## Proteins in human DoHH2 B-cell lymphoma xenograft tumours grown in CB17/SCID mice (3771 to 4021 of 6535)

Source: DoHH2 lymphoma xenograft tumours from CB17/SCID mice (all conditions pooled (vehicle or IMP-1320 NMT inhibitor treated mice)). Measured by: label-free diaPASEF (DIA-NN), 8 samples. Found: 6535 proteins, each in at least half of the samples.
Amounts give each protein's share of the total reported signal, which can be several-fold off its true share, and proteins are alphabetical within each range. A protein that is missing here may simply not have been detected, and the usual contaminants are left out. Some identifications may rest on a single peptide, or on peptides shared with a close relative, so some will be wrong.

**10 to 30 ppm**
Actin-binding LIM protein 1 (ABLIM1) [O14639]; Acetyl-coenzyme A synthetase, cytoplasmic (ACSS2) [Q9NR19]; Actin-related protein 8 (ACTR8) [Q9H981]; Disintegrin and metalloproteinase domain-containing protein 10 (ADAM10) [O14672]; Aftiphilin (AFTPH) [Q6ULP2]; 1-acyl-sn-glycerol-3-phosphate acyltransferase beta (AGPAT2) [O15120]; Anaphase-promoting complex subunit 2 (ANAPC2) [Q9UJX6]; Protein angel homolog 2 (ANGEL2) [Q5VTE6]; AP-3 complex subunit delta-1 (AP3D1) [O14617]; AP-3 complex subunit mu-1 (AP3M1/AP3M2) [Q9Y2T2]; AP-3 complex subunit sigma-1 (AP3S1) [Q92572]; DNA dC->dU-editing enzyme APOBEC-3B (APOBEC3B) [Q9UH17]; Arpin (ARPIN) [Q7Z6K5]; Ankyrin repeat and SOCS box protein 1 (ASB1) [Q9Y576]; ATPase family AAA domain-containing protein 3B (ATAD3B) [Q5T9A4]; BRISC and BRCA1-A complex member 1 (BABAM1) [Q9NWV8]; BAG family molecular chaperone regulator 3 (BAG3) [O95817]; B-cell CLL/lymphoma 7 protein family member C (BCL7C) [Q8WUZ0]; Beclin-1 (BECN1) [Q14457]; Bridging integrator 3 (BIN3) [Q9NQY0]; Biogenesis of lysosome-related organelles complex 1 subunit 1 (BLOC1S1) [P78537]; Biogenesis of lysosome-related organelles complex 1 subunit 5 (BLOC1S5) [Q8TDH9].
BLOC-1-related complex subunit 7 (BORCS7) [Q96B45]; Ribosome biogenesis protein BRX1 homolog (BRIX1) [Q8TDN6]; Coiled-coil and C2 domain-containing protein 1B (CC2D1B) [Q5T0F9]; Complement decay-accelerating factor (CD55) [P08174]; Cyclin-dependent kinase 14 (CDK14) [O94921]; Mitochondrial tRNA methylthiotransferase CDK5RAP1 (CDK5RAP1) [Q96SZ6]; CDK5 regulatory subunit-associated protein 3 (CDK5RAP3) [Q96JB5]; Complement factor B (CFB) [P00751]; Chromodomain-helicase-DNA-binding protein 3 (CHD3) [Q12873]; Rab proteins geranylgeranyltransferase component A 1 (CHM) [P24386]; Mitochondrial disaggregase (CLPB) [Q9H078]; CCR4-NOT transcription complex subunit 8 (CNOT8) [Q9UFF9]; Collagen alpha-3(VI) chain (COL6A3) [P12111]; COMM domain-containing protein 6 (COMMD6) [Q7Z4G1]; Crooked neck-like protein 1 (CRNKL1) [Q9BZJ0]; Casein kinase I isoform epsilon (CSNK1E/CSNK1D) [P49674]; RNA polymerase-associated protein CTR9 homolog (CTR9) [Q6PD62]; Pre-mRNA-splicing factor CWC22 homolog (CWC22) [Q9HCG8]; Uncharacterized protein CXorf38 (CXorf38) [Q8TB03]; Cytochrome b5 reductase 4 (CYB5R4) [Q7L1T6]; Cytochrome b-245 light chain (CYBA) [P13498]; NADPH oxidase 2 (CYBB) [P04839].
Dynactin subunit 6 (DCTN6) [O00399]; Probable ATP-dependent RNA helicase DDX27 (DDX27) [Q96GQ7]; Differentially expressed in FDCP 6 homolog (DEF6) [Q9H4E7]; DENN domain-containing protein 4C (DENND4C) [Q5VZ89]; DNA fragmentation factor subunit beta (DFFB) [O76075]; ATP-dependent RNA helicase DHX29 (DHX29) [Q7Z478]; DNA replication ATP-dependent helicase/nuclease DNA2 (DNA2) [P51530]; Dedicator of cytokinesis protein 7 (DOCK7) [Q96N67]; Dual specificity protein phosphatase 3 (DUSP3) [P51452]; 3-beta-hydroxysteroid-Delta(8),Delta(7)-isomerase (EBP) [Q15125]; EH domain-binding protein 1-like protein 1 (EHBP1L1) [Q8N3D4]; Eukaryotic translation initiation factor 5A-2 (EIF5A2) [Q9GZV4]; GTPase Era, mitochondrial (ERAL1) [O75616]; Constitutive coactivator of PPAR-gamma-like protein 2 (FAM120C) [Q9NX05]; Myelin-associated neurite-outgrowth inhibitor (FAM168B) [A1KXE4]; Fructose-1,6-bisphosphatase isozyme 2 (FBP2) [O00757]; F-box only protein 3 (FBXO3) [Q9UK99]; Ferredoxin-2, mitochondrial (FDX2) [Q6P4F2]; Bis(5'-adenosyl)-triphosphatase (FHIT) [P49789]; Folylpolyglutamate synthase, mitochondrial (FPGS) [Q05932]; 40S small subunit processome assembly factor 1 (FSAF1) [Q8NDD1]; Neutral alpha-glucosidase C (GANC) [Q8TET4].
Geranylgeranyl pyrophosphate synthase (GGPS1) [O95749]; Growth hormone-inducible transmembrane protein (GHITM) [Q9H3K2]; Glucocorticoid modulatory element-binding protein 2 (GMEB2) [Q9UKD1]; Dihydroxyacetone phosphate acyltransferase (GNPAT) [O15228]; GPN-loop GTPase 3 (GPN3) [Q9UHW5]; G protein pathway suppressor 2 (GPS2) [Q13227]; Glutathione peroxidase 7 (GPX7) [Q96SL4]; GSK3B-interacting protein (GSKIP) [Q9P0R6]; General transcription factor IIH subunit 1 (GTF2H1) [P32780]; General transcription factor 3C polypeptide 1 (GTF3C1) [Q12789]; Guanylate kinase (GUK1) [Q16774]; HAUS augmin-like complex subunit 8 (HAUS8) [Q9BT25]; Guanosine-3',5'-bis(diphosphate) 3'-pyrophosphohydrolase MESH1 (HDDC3) [Q8N4P3]; Hepatoma-derived growth factor-related protein 2 (HDGFL2) [Q7Z4V5]; High mobility group protein 20A (HMG20A) [Q9NP66]; Little elongation complex subunit 2 (ICE2) [Q659A1]; Scaffold protein ILK (ILK) [Q13418]; Inhibitor of growth protein 3 (ING3) [Q9NXR8]; IQ motif and SEC7 domain-containing protein 1 (IQSEC1/IQSEC2) [Q6DN90]; Interleukin-1 receptor-associated kinase 4 (IRAK4) [Q9NWZ3]; Intersectin-1 (ITSN1) [Q15811]; Tyrosine-protein kinase JAK1 (JAK1) [P23458].
BTB/POZ domain-containing protein KCTD9 (KCTD9) [Q7L273]; Lysine-specific demethylase 3A (KDM3A) [Q9Y4C1]; Kinesin-like protein KIF18B (KIF18B) [Q86Y91]; Kinesin-like protein KIF3A (KIF3A) [Q9Y496]; Kelch-like protein 36 (KLHL36) [Q8N4N3]; Histone-lysine N-methyltransferase 2A (KMT2A) [Q03164]; Keratin, type I cytoskeletal 19 (KRT19/KRT17) [P08727]; Protein KTI12 homolog (KTI12) [Q96EK9]; Protein LIAT1 (LIAT1) [Q6ZQX7]; Leucine-rich repeat-containing protein 41 (LRRC41) [Q15345]; LYR motif-containing protein 2 (LYRM2) [Q9NU23]; Transcription factor MafG (MAFG/MAFK) [O15525]; Serine/threonine-protein kinase greatwall (MASTL) [Q96GX5]; Myelin basic protein (MBP) [P02686]; Methyl-CpG-binding protein 2 (MECP2) [P51608]; Mediator of RNA polymerase II transcription subunit 16 (MED16) [Q9Y2X0]; Mediator of RNA polymerase II transcription subunit 23 (MED23) [Q9ULK4]; Mediator of RNA polymerase II transcription subunit 28 (MED28) [Q9H204]; RNA N(6)-adenosine-methyltransferase METTL16 (METTL16) [Q86W50]; Microfibrillar-associated protein 1 (MFAP1) [P55081]; [F-actin]-monooxygenase MICAL1 (MICAL1) [Q8TDZ2]; Mitochondrial ribosome and complex I assembly factor AltMIEF1 (MIEF1) [L0R8F8].
MORC family CW-type zinc finger protein 3 (MORC3) [Q14149]; Large ribosomal subunit protein mL52 (MRPL52) [Q86TS9]; Transcription termination factor 4, mitochondrial (MTERF4) [Q7Z6M4]; Methionyl-tRNA formyltransferase, mitochondrial (MTFMT) [Q96DP5]; Myotubularin-related protein 9 (MTMR9) [Q96QG7]; Unconventional myosin-Ig (MYO1G) [B0I1T2]; Nuclear receptor coactivator 6 (NCOA6) [Q14686]; NADH dehydrogenase [ubiquinone] 1 beta subcomplex subunit 1 (NDUFB1) [O75438]; NADH dehydrogenase [ubiquinone] 1 beta subcomplex subunit 6 (NDUFB6) [O95139]; NADH dehydrogenase [ubiquinone] 1 beta subcomplex subunit 9 (NDUFB9) [Q9Y6M9]; Nuclear factor of activated T-cells, cytoplasmic 4 (NFATC4) [Q14934]; Nuclear factor 1 A-type (NFIA/NFIB) [Q12857]; Nuclear factor NF-kappa-B p100 subunit (NFKB2) [Q00653]; NF-kappa-B inhibitor alpha (NFKBIA) [P25963]; Protein Niban 2 (NIBAN2) [Q96TA1]; Nucleolar protein 6 (NOL6) [Q9H6R4]; Protein NPAT (NPAT) [Q14207]; GTPase NRas (NRAS/HRAS) [P01111]; Histone-lysine N-methyltransferase NSD2 (NSD2) [O96028]; tRNA (cytosine(72)-C(5))-methyltransferase NSUN6 (NSUN6) [Q8TEA1]; Nucleoporin NUP42 (NUP42) [O15504]; Oxysterol-binding protein-related protein 8 (OSBPL8) [Q9BZF1].
Mitochondrial inner membrane protein OXA1L (OXA1L) [Q15070]; 3-oxoacyl-[acyl-carrier-protein] synthase, mitochondrial (OXSM) [Q9NWU1]; PPP2R1A-PPP2R2A-interacting phosphatase regulator 1 (PABIR1) [Q96E09]; Phosphofurin acidic cluster sorting protein 1 (PACS1) [Q6VY07]; Protein PAT1 homolog 1 (PATL1) [Q86TB9]; Pterin-4-alpha-carbinolamine dehydratase 2 (PCBD2) [Q9H0N5]; Programmed cell death protein 2-like (PDCD2L) [Q9BRP1]; Phosducin-like protein (PDCL) [Q13371]; PDZ and LIM domain protein 3 (PDLIM3) [Q53GG5]; 3-phosphoinositide-dependent protein kinase 1 (PDPK1/PDPK2P) [O15530]; Profilin-2 (PFN2) [P35080]; Membrane-associated progesterone receptor component 1 (PGRMC1) [O00264]; Phosphatase and actin regulator 4 (PHACTR4) [Q8IZ21]; PHD finger protein 20-like protein 1 (PHF20L1) [A8MW92]; Phosphatidylinositol 4,5-bisphosphate 3-kinase catalytic subunit gamma isoform (PIK3CG) [P48736]; Serine/threonine-protein kinase N2 (PKN2) [Q16513]; Lysosomal phospholipase A and acyltransferase (PLA2G15) [Q8NCC3]; 5'-3' exonuclease PLD3 (PLD3) [Q8IV08]; Pleckstrin homology domain-containing family O member 1 (PLEKHO1) [Q53GL0]; Procollagen-lysine,2-oxoglutarate 5-dioxygenase 2 (PLOD2) [O00469]; GDP-fucose protein O-fucosyltransferase 2 (POFUT2) [Q9Y2G5]; Pogo transposable element with ZNF domain (POGZ) [Q7Z3K3].
DNA polymerase beta (POLB) [P06746]; DNA polymerase subunit gamma-1 (POLG) [P54098]; Protection of telomeres protein 1 (POT1) [Q9NUX5]; Serine/threonine-protein phosphatase 4 regulatory subunit 1 (PPP4R1) [Q8TF05]; Protein PRRC2B (PRRC2B) [Q5JSZ5]; Proteasome subunit alpha-type 8 (PSMA8) [Q8TAA3]; Prostaglandin reductase 3 (PTGR3) [Q8N4Q0]; Tyrosine-protein phosphatase non-receptor type 23 (PTPN23) [Q9H3S7]; Transcriptional regulator protein Pur-beta (PURB) [Q96QR8]; Pseudouridylate synthase PUS7L (PUS7L) [Q9H0K6]; Ras-related protein Rab-24 (RAB24) [Q969Q5]; Ras-related protein Rab-33B (RAB33B) [Q9H082]; Rab3 GTPase-activating protein non-catalytic subunit (RAB3GAP2) [Q9H2M9]; Guanine nucleotide exchange factor for Rab-3A (RAB3IL1) [Q8TBN0]; Rab5 GDP/GTP exchange factor (RABGEF1) [Q9UJ41]; DNA repair protein RAD51 homolog 3 (RAD51C) [O43502]; RAS protein activator like-3 (RASAL3) [Q86YV0]; RNA-binding protein 28 (RBM28) [Q9NW13]; RNA-binding protein 4B (RBM4B) [Q9BQ04]; RNA-binding motif protein, X chromosome (RBMX) [P38159]; RING finger and CHY zinc finger domain-containing protein 1 (RCHY1) [Q96PM5]; DNA-binding protein REPIN1 (REPIN1) [Q9BWE0].
Regulator of microtubule dynamics protein 3 (RMDN3) [Q96TC7]; Ribonuclease H1 (RNASEH1) [O60930]; 2-5A-dependent ribonuclease (RNASEL) [Q05823]; E3 ubiquitin-protein ligase RNF14 (RNF14) [Q9UBS8]; E3 ubiquitin-protein ligase RING2 (RNF2) [Q99496]; Ribosomal protein uL30-like (RPL7L1) [Q6DKI1]; RRP15-like protein (RRP15) [Q9Y3B9]; Ribosomal RNA-processing protein 7 homolog A (RRP7A) [Q9Y3A4]; Probable ribosome biogenesis protein RLP24 (RSL24D1) [Q9UHA3]; Protein SCAF11 (SCAF11) [Q99590]; Secretory carrier-associated membrane protein 1 (SCAMP1) [O15126]; Sodium channel modifier 1 (SCNM1) [Q9BWG6]; Secernin-2 (SCRN2) [Q96FV2]; Succinate dehydrogenase cytochrome b560 subunit, mitochondrial (SDHC) [Q99643]; Protein transport protein Sec61 subunit gamma (SEC61G) [P60059]; Sentrin-specific protease 1 (SENP1) [Q9P0U3]; Histone-lysine N-methyltransferase SETD1A (SETD1A) [O15047]; SHC-transforming protein 1 (SHC1) [P29353]; SKA complex subunit 1 (SKA1) [Q96BD8]; Superkiller complex protein 2 (SKIC2) [Q15477]; Superkiller complex protein 3 (SKIC3) [Q6PGP7]; Solute carrier family 12 member 2 (SLC12A2) [P55011].
Large neutral amino acids transporter small subunit 1 (SLC7A5) [Q01650]; Nonsense-mediated mRNA decay factor SMG7 (SMG7) [Q92540]; Histone-lysine N-methyltransferase SMYD1 (SMYD1) [Q8NB12]; Sorting nexin-4 (SNX4) [O95219]; Sorting nexin-9 (SNX9) [Q9Y5X1]; Sortilin-related receptor (SORL1) [Q92673]; Signal peptidase complex subunit 1 (SPCS1) [Q9Y6A9]; Splicing regulatory glutamine/lysine-rich protein 1 (SREK1) [Q8WXA9]; Beta-galactoside alpha-2,6-sialyltransferase 1 (ST6GAL1) [P15907]; Serine/threonine-protein kinase 38-like (STK38L) [Q9Y2H1]; Striatin-3 (STRN3) [Q13033]; Transcription initiation factor TFIID subunit 4 (TAF4) [O00268]; Transcription initiation factor TFIID subunit 6 (TAF6) [P49848]; Transgelin-3 (TAGLN3) [Q9UI15]; Tubulin-specific chaperone cofactor E-like protein (TBCEL) [Q5QJ74]; Transcription elongation factor A protein-like 1 (TCEAL1) [Q15170]; Testis-expressed protein 30 (TEX30) [Q5JUR7]; Serotransferrin (TF) [P02787]; 52 kDa repressor of the inhibitor of the protein kinase (THAP12) [O43422]; Thrombospondin-4 (THBS4) [P35443]; Mitochondrial import inner membrane translocase subunit Tim23 (TIMM23/TIMM23B) [O14925]; Transmembrane 9 superfamily member 4 (TM9SF4) [Q92544].
Transmembrane emp24 domain-containing protein 7 (TMED7) [Q9Y3B3]; Tenascin (TNC) [P24821]; Transportin-3 (TNPO3) [Q9Y5L0]; Toll-interacting protein (TOLLIP) [Q9H0E2]; Quinone oxidoreductase PIG3 (TP53I3) [Q53FA7]; TNF receptor-associated factor 6 (TRAF6) [Q9Y4K3]; Trafficking protein particle complex subunit 11 (TRAPPC11) [Q7Z392]; E3 ubiquitin-protein ligase TRIM33 (TRIM33) [Q9UPN9]; E3 ubiquitin-protein ligase TRIM65 (TRIM65) [Q6PJ69]; tRNA:m(4)X modification enzyme TRM13 homolog (TRMT13) [Q9NUP7]; tRNA-splicing endonuclease subunit Sen34 (TSEN34) [Q9BSV6]; Tetratricopeptide repeat protein 33 (TTC33) [Q6PID6]; Gamma-tubulin complex component 3 (TUBGCP3) [Q96CW5]; Splicing factor U2AF 35 kDa subunit (U2AF1/U2AF1L4) [Q01081]; Ubiquitin-conjugating enzyme E2 G2 (UBE2G2) [P60604]; Ubiquitin-like protein 7 (UBL7) [Q96S82]; Ubiquitin carboxyl-terminal hydrolase 12 (USP12/USP46) [O75317]; Ubiquitin carboxyl-terminal hydrolase 16 (USP16) [Q9Y5T5]; U3 small nucleolar RNA-associated protein 14 homolog A (UTP14A) [Q9BVJ6]; Vitamin K epoxide reductase complex subunit 1-like protein 1 (VKORC1L1) [Q8N0U8]; Vacuolar protein sorting-associated protein 33A (VPS33A) [Q96AX1]; Vacuolar protein sorting-associated protein 41 homolog (VPS41) [P49754].
WD repeat and FYVE domain-containing protein 1 (WDFY1) [Q8IWB7]; WD repeat and FYVE domain-containing protein 2 (WDFY2) [Q96P53]; WD repeat-containing protein 41 (WDR41) [Q9HAD4]; WD repeat-containing protein 91 (WDR91) [A4D1P6]; Bifunctional 3'-5' exonuclease/ATP-dependent helicase WRN (WRN) [Q14191]; ATPase WRNIP1 (WRNIP1) [Q96S55]; Splicing factor YJU2 (YJU2) [Q9BW85]; Zinc finger protein 511 (ZNF511) [Q8NB15]; Centromere/kinetochore protein zw10 homolog (ZW10) [O43264].